== Mus musculus Stx18 (Syntaxin-18) ==

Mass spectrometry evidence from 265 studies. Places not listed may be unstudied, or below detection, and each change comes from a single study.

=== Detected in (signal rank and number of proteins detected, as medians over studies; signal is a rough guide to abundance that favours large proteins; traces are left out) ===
- bone marrow inflammatory monocytes [#1300 of 6700 (1 study)]
- cancer-associated fibroblasts [#1300 of 5500 (1 study)]
- B16-F10 cells [#1500 of 7400 (1 study)]
- pancreas [#1600 of 7000 (3 studies, 1500 to 2000)]
- MH22a cells [#1900 of 6300 (1 study)]
- MIN6 cells [#1900 of 5600 (2 studies, 1700 to 2000)]
- KP-1 cells [#1500 of 3600 (1 study)]
- subcutaneous white adipose tissue [#2200 of 7100 (2 studies, 1500 to 2800)]
- fetal liver HSPCs [#1600 of 3800 (1 study)]
- epididymal white adipose tissue [#2000 of 5500 (4 studies, 1000 to 2700)]
- spinal cord macrophages [#2400 of 8400 (1 study)]
- fibroblasts [#2500 of 7900 (1 study)]
- pericytes [#2000 of 5000 (1 study)]
- pancreatic islets [#2500 of 7200 (4 studies, 2000 to 2800)]
- oocytes [#2100 of 4700 (2 studies, 1800 to 2300)]
- superior mesenteric artery [#1500 of 2400 (1 study)]
- BV-2 cells [#2500 of 7100 (2 studies, 1400 to 3700)]
- forebrain [#2700 of 7600 (1 study)]
- Paneth cells (Mus musculus with Salmonella enterica) [#2100 of 4600 (1 study)]
- subcutaneous adipose tissue [#3000 of 8700 (1 study)]
- mini-oocytes [#2600 of 6000 (1 study)]
- KPK cells [#2000 of 3700 (1 study)]
- round spermatids [#2600 of 6100 (2 studies, 2300 to 2800)]
- C2C12 cells [#2600 of 6100 (2 studies, 2500 to 2700)]
- podocytes [#2900 of 7400 (1 study)]
- GT1-7 cells [#2200 of 4200 (1 study)]
- sperm [#2300 of 4600 (2 studies, 1900 to 2700)]
- diaphragm [#2700 of 6100 (1 study)]
- Paneth cells [#2400 of 4600 (1 study)]
- gonadal white adipocytes [#3000 of 7600 (1 study)]
- visceral adipose tissue [#3300 of 8700 (1 study)]
- ML-1 cells [#2900 of 7000 (1 study)]
- oocytes and preimplantation embryos [#1800 of 2600 (1 study)]
- embryonic fibroblasts [#3000 of 6700 (13 studies, middle half 2400 to 3800)]
- gonadal adipose tissue [#2900 of 6400 (1 study)]
- submandibular gland [#2300 of 3900 (1 study)]
- thoracic aorta [#3200 of 7900 (1 study)]
- colon epithelial cells [#3000 of 6800 (3 studies, 3000 to 3200)]
- macrophages [#2700 of 5500 (2 studies, 2500 to 3000)]
- adipose tissue [#3000 of 6500 (1 study)]
- liver-recruited macrophages [#2500 of 4600 (1 study)]
- MutuDC cells [#3000 of 6400 (1 study)]
- calvarial osteoblasts [#2700 of 4800 (1 study)]
- full-grown oocytes [#2400 of 3800 (2 studies, 2100 to 2700)]
- lung tumor [#2900 of 5500 (1 study)]
- brain endothelial cells [#3100 of 6400 (2 studies, 3000 to 3300)]
- jejunum [#3500 of 7600 (2 studies, 2000 to 4900)]
- stomach [#3500 of 7700 (3 studies, 2700 to 4600)]
- sublingual gland [#2500 of 3900 (1 study)]
- primary myoblasts [#2600 of 4100 (1 study)]
- brown adipose tissue [#2800 of 4700 (7 studies, 1400 to 3500)]
- primary neurons [#3900 of 9200 (1 study)]
- gastric epithelial cells [#2700 of 4400 (1 study)]
- glomerulus [#3200 of 6200 (4 studies, 2600 to 4100)]
- B cells [#3400 of 7000 (2 studies, 2700 to 4100)]
- liver [#3200 of 5900 (40 studies, middle half 2700 to 3600)]
- marginal zone B cells [#2900 of 4900 (1 study)]
- splenic marginal zone B cells [#2900 of 4900 (1 study)]
- neural progenitor cells [#3300 of 6300 (1 study)]
- Hoxb8-derived neutrophils [#2600 of 3900 (1 study)]
- testis [#3600 of 7200 (5 studies, 2100 to 5600)]
- B16 cells [#3200 of 5600 (1 study)]
- cultured microglia [#3500 of 7000 (1 study)]
- late 2-cell embryo [#3100 of 5200 (2 studies, 2900 to 3200)]
- dorsal root ganglion [#3800 of 7900 (3 studies, 2500 to 4600)]
- Hoxb8 progenitor cells [#2900 of 4800 (1 study)]
- ovary [#3600 of 6900 (2 studies, 2500 to 4600)]
- activated CD4+ T cells [#3000 of 4800 (1 study)]
- Th2 cells [#3700 of 7200 (2 studies, 3200 to 4200)]
- lung fibroblasts [#3700 of 7100 (1 study)]
- pancreatic epithelial cells [#3200 of 5400 (1 study)]
- thymus [#3900 of 7900 (2 studies, 3800 to 4000)]
- Pfa1 cells [#2800 of 4100 (1 study)]
- hepatocytes [#3700 of 7100 (2 studies, 3500 to 3900)]
- spermatocytes [#3700 of 7000 (1 study)]
- peritoneal macrophages [#3700 of 6800 (1 study)]
- bone marrow neutrophils [#2900 of 4200 (1 study)]
- heart left ventricle [#3200 of 5000 (1 study)]
- NSC-34 cells [#3600 of 6300 (1 study)]
- microglia [#3800 of 7000 (5 studies, 1800 to 4300)]
- CD8+ T cells [#3700 of 6900 (9 studies, middle half 3000 to 4300)]
- splenic red pulp macrophages [#3600 of 6400 (1 study)]
- large intestine [#3900 of 7300 (1 study)]
- colon epithelium (Mus musculus with Citrobacter rodentium) [#3600 of 6300 (1 study)]
- late 1-cell embryo [#3300 of 5200 (2 studies)]
- bone marrow-derived macrophages [#3600 of 6300 (4 studies, 2900 to 4100)]
- blood progenitor cells [#4200 of 8300 (1 study)]
- lung [#4200 of 8200 (6 studies, 2900 to 5500)]
- embryo head [#4000 of 7400 (1 study)]
- heart [#3500 of 5400 (2 studies, 2400 to 4600)]
- spinal cord stem cell cultures [#3300 of 4900 (1 study)]
- liver sinusoidal endothelial cells [#3800 of 6500 (1 study)]
- LM3 cells [#3600 of 5800 (1 study)]
- left atrium [#3500 of 5500 (1 study)]
- retina [#3700 of 6100 (1 study)]
- small cell lung cancer cells [#3600 of 5700 (1 study)]
- cortical astrocytes [#3900 of 6500 (1 study)]
- intestine [#4200 of 7600 (3 studies, 1700 to 4900)]
- Neuro-2a cells [#4100 of 7200 (2 studies, 3400 to 4800)]
- soleus muscle [#3300 of 4800 (3 studies, 2900 to 3500)]
- tenocytes [#3800 of 6200 (1 study)]
- bone marrow [#4200 of 7600 (2 studies, 3300 to 5200)]
- AML cells [#3600 of 5600 (1 study)]
- CGR8 cells [#3800 of 6000 (1 study)]
- brain [#4100 of 6900 (14 studies, middle half 3400 to 4900)]
- astrocytes [#3900 of 6200 (1 study)]
- sciatic nerve [#4100 of 7100 (2 studies, 3800 to 4500)]
- pancreatic cancer organoids [#3500 of 5100 (1 study)]
- T cells [#4100 of 6800 (2 studies, 4000 to 4200)]
- paw skin [#4100 of 6900 (2 studies, 4000 to 4300)]
- cytotoxic T cells [#4100 of 6700 (2 studies, 3600 to 4500)]
- hematopoietic progenitor cells [#4100 of 6600 (1 study)]
- right atrium [#3700 of 5500 (2 studies, 3700 to 3800)]
- CD4+ T cells [#4300 of 7200 (4 studies, 4200 to 4700)]
- hippocampal neurons [#4400 of 7300 (2 studies, 4100 to 4600)]
- small intestine [#4200 of 6900 (1 study)]
- hepatoma cells [#4800 of 8600 (1 study)]
- thalamus [#4800 of 8800 (1 study)]
- Ba/F3 cells [#3900 of 5700 (1 study)]
- embryonic stem cells [#4300 of 7000 (8 studies, middle half 2800 to 4900)]
- kidney [#4400 of 7100 (8 studies, middle half 3200 to 4600)]
- activated B cells [#4600 of 7800 (2 studies, 4000 to 5100)]
- glomeruli [#5200 of 9700 (1 study)]
- blood myeloid cells [#4100 of 6000 (1 study)]
- anterior presomitic mesoderm [#4600 of 7500 (1 study)]
- N9 microglia [#4200 of 6300 (1 study)]
- RAW264.7 cells [#4200 of 6200 (1 study)]
- somites [#4600 of 7500 (1 study)]
- spleen [#4900 of 8200 (6 studies, 3100 to 5900)]
- cortical neurons [#4700 of 7700 (2 studies, 4700 to 4800)]
- hypothalamus [#4500 of 7100 (3 studies, 3200 to 4900)]
- kidney tubules [#4400 of 6600 (1 study)]
- lymph node T cells [#4600 of 7000 (1 study)]
- cardiac outflow tract [#4300 of 6200 (1 study)]
- posterior presomitic mesoderm [#4700 of 7400 (1 study)]
- mast cells [#4500 of 6600 (1 study)]
- colon [#5300 of 8800 (3 studies, 5100 to 6300)]
- spermatogonia [#4800 of 7300 (1 study)]
- NIH-3T3 cells [#4700 of 6800 (1 study)]
- IMG microglial cells [#5000 of 7800 (2 studies, 4900 to 5100)]
- hippocampus [#4900 of 7300 (3 studies, 3100 to 5000)]
- striatum [#5300 of 8300 (2 studies, 5200 to 5400)]
- Hepa 1-6 cells [#5200 of 7800 (1 study)]
- cerebral cortex [#5500 of 8600 (1 study)]
- kidney glomerulus [#5600 of 8800 (1 study)]

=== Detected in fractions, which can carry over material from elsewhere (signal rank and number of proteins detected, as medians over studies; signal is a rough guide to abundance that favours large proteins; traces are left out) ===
- intestine, integral membranes [#580 of 1900 (1 study)]
- brain, extracellular vesicles [#820 of 3700 (1 study)]
- bone marrow, membranes [#1700 of 8900 (1 study)]
- brain microvessels, microvascular fragments [#2100 of 9100 (1 study)]

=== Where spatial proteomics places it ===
- endoplasmic reticulum and golgi apparatus [E14TG2a cells]
- endoplasmic reticulum [cortical neurons]

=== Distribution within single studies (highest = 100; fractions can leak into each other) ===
- dorsal spinal cord 100, paw skin 33, dorsal root ganglion 33, sciatic nerve 18

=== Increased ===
- B cells purified from lymph nodes of adult C57BL/6 mice | anti-CD40 + IL-4 (40 h) vs naive | 1.6× (n=3)
- CD8+ T cells from wild-type mice | CD3/CD28 stimulation for 48 h vs not stimulated, Foxk1 knockout | 2× (n=4)
- EpCAM+ colonic epithelial cells sorted from distal colon of C57BL/6 mice | wild-type C. rodentium-attached cells (6 dpi) vs uninfected | 2× (n=3)
- EpCAM+ colonic epithelial cells sorted from distal colon of C57BL/6 mice | CRM12 C. rodentium-attached cells (6 dpi) vs uninfected | 2× (n=3)
- mouse embryonic fibroblasts and early iPSC colonies during reprogramming with Yamanaka factors | CYLD-deficient vs wild-type, day 3 of reprogramming | 1.6× (n=3)
- mouse embryonic stem cell-derived gastruloids | 120 h vs 0 h | 2× (n=3)
- hearts of mice | Rbm20-R636Q homozygous (DCM) vs wild type, both given PBS | 1.4× (n=4)
- NP-40 soluble fraction of left ventricles of 14-17 week old mice | Rbm20 R636Q knock-in vs wild type | 1.4× (n=6)
- intestinal epithelial cells isolated from the colon of mice | wild-type Citrobacter rodentium infection vs uninfected | 1.3× (n=2)
- Slc33a1 knockout KPK mouse lung cancer cells | Slc33a1 knockout with empty vector vs Slc33a1 cDNA add-back | 1.4× (n=3)
- cytoplasmic fraction of livers from 3-month-old C57BL/6 mice | hepatocyte-specific Atg7 knockout vs control | 2×
- distant normal liver tissue of mice with hepatocellular carcinoma | HCC recurrence vs no recurrence | 2.7× (n=7)
- lung tissue of mice | bleomycin vs saline, in Vcan heterozygous mice | 2.1× (n=3)
- quiescent primary lung fibroblasts from mice, grown to confluence in culture | 32 °C vs 37 °C, both in 350 mOsm/l medium | 1.4× (n=2)
- sorted male germ cells from mouse testis | zygotene vs leptotene spermatocytes | 1.9× (n=3)
- subcutaneous white adipose tissue of male C57BL/6J mice | cold (5 °C) vs thermoneutral (30 °C), 3 weeks | 1.6× (n=5)
- superior mesenteric artery of 14-week-old mice | smooth muscle-specific LRP1 knockout vs wild type | 1.7× (n=4)

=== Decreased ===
- primary B cells from mouse lymph nodes, activated in culture | rapamycin vs no rapamycin, both with anti-IgM + anti-CD40 + IL-4 | 2.2× (n=3)
- single pre-implantation mouse embryos | mTOR inhibitor (5 days) vs normal E4.5 | 4.2× (n=4)
- interscapular brown adipose tissue of mice | high-fat diet vs normal chow diet | 1.3× (n=4)
- mouse embryonic stem cells (E14TG2a) differentiated towards epiblast-like cells | 48 h of epiblast-like cell induction vs untreated | 1.8× (n=4)
- mouse embryonic stem cells (E14TG2a) differentiated towards epiblast-like cells | 72 h of epiblast-like cell induction vs untreated | 1.7× (n=4)
- allograft tumors of mouse melanoma cells grown in C57BL/6 mice | Ndufs4 knockout vs non-targeting control | 1.4× (n=4)

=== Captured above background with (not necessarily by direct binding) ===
- streptavidin pull-downs of V5-FZD4-BioID from mouse bEnd.3 brain endothelial cells vs streptavidin pull-downs of GFP-BioID from mouse bEnd.3 brain endothelial cells | FZD4-BioID pull-down vs GFP-BioID pull-down | quantified only in FZD4 bait (n=2)

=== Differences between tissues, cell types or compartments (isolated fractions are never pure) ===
- extracellular vesicles from mouse 4T1 breast cancer cells | MoVes vs small EVs | 12× higher (n=3)
- Mus musculus | dorsal spinal cord vs dorsal root ganglia | 3.1× higher (n=6)
- Mus musculus nuclear extract | kidney vs liver, ZT7 | 1.7× lower (n=3)
- Mus musculus | liver vs brain | 1.5× higher (n=2)
- Mus musculus nuclear extract | lung vs liver, ZT7 | 1.6× lower (n=3)

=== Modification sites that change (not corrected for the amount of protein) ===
- S180 phosphorylation (Q8VDS8): mouse 3T3-L1 adipocytes differentiated in culture | chronic insulin vs untreated, both insulin-stimulated | 2.3× lower (n=4)
- S180 phosphorylation (Q8VDS8): isolated pancreatic islets of mice | norepinephrine (30 min) vs untreated | 1.4× lower (n=3)